TG 20:3_32:1

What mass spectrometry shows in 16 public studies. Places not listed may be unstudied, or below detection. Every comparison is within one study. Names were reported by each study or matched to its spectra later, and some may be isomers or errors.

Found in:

blood plasma (Homo sapiens)	4 studies
liver (Mus musculus)	2 studies
blood serum (Homo sapiens)	1 study
umbilical cord blood plasma (Homo sapiens)	1 study
MCF-7 cells (Homo sapiens)	1 study
T-47D cells (Homo sapiens)	1 study
feces (Homo sapiens)	1 study
A549 cells (Homo sapiens)	1 study
T3M4 cells (Homo sapiens)	1 study
bone marrow-derived macrophages (Mus musculus)	1 study
liver tumor (Mus musculus)	1 study
blood plasma (Mus musculus)	1 study
white adipose tissue (Myotis lucifugus)	1 study

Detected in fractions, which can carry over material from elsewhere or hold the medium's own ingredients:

SH-SY5Y cells, endolysosomes (Homo sapiens)	1 study

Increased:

TLR2 ligand (48 h) vs no ligand, both preloaded with acetylated LDL [bone marrow-derived macrophages from male C57BL/6J mice]: 2.1-fold (n=4)
TLR3 ligand (48 h) vs no ligand, both preloaded with acetylated LDL [bone marrow-derived macrophages from male C57BL/6J mice]: 8.4-fold (n=4)
TLR4 ligand (48 h) vs no ligand, both preloaded with acetylated LDL [bone marrow-derived macrophages from male C57BL/6J mice]: 14-fold (n=4)
TLR7 ligand (48 h) vs no ligand, both preloaded with acetylated LDL [bone marrow-derived macrophages from male C57BL/6J mice]: 12-fold (n=4)
TLR9 ligand (48 h) vs no ligand, both preloaded with acetylated LDL [bone marrow-derived macrophages from male C57BL/6J mice]: 2.9-fold (n=4)
TLR3 ligand (24 h) vs untreated [bone marrow-derived macrophages differentiated in culture from C57BL/6J mice]: 3.2-fold (n=4)
TLR4 ligand (24 h) vs untreated [bone marrow-derived macrophages differentiated in culture from C57BL/6J mice]: 1.7-fold (n=4)
TLR7 ligand (24 h) vs untreated [bone marrow-derived macrophages differentiated in culture from C57BL/6J mice]: 1.7-fold (n=4)
TLR9 ligand (24 h) vs untreated [bone marrow-derived macrophages differentiated in culture from C57BL/6J mice]: 1.6-fold (n=4); this study has 5 more such comparisons
high fat diet vs control diet, both PBS injected [liver of adult male C57BL/6N mice]: 5.7-fold (n=4)
chronic 10% CCl4 vs olive oil control [liver of adult male mice]: 2-fold (n=6)
giredestrant (7 days) vs DMSO [human MCF-7 breast cancer cells]: 1.8-fold (n=4)
giredestrant (1 nM, 7 days) vs DMSO [human MCF-7 breast cancer cells]: 2.7-fold (n=4)
palbociclib (200 nM, 7 days) vs DMSO [human MCF-7 breast cancer cells]: 2-fold (n=4)
giredestrant plus palbociclib (7 days) vs DMSO [human MCF-7 breast cancer cells]: 7.7-fold (n=4)
giredestrant plus palbociclib (7 days) vs DMSO [human T-47D breast cancer cells]: 2-fold (n=4)

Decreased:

long-chain triglyceride ketogenic diet vs control diet [plasma of mice bearing A375 human melanoma xenografts]: 2.4-fold (n=11)
LCT-MCT ketogenic diet vs control diet [plasma of mice bearing A375 human melanoma xenografts]: 2-fold (n=10)
long-chain triglyceride ketogenic diet vs control diet [plasma of mice bearing WM3000 human melanoma xenografts]: 1.8-fold (n=12)
long-chain triglyceride ketogenic diet vs control diet [plasma of mice bearing WM3311 human melanoma xenografts]: 2-fold (n=10)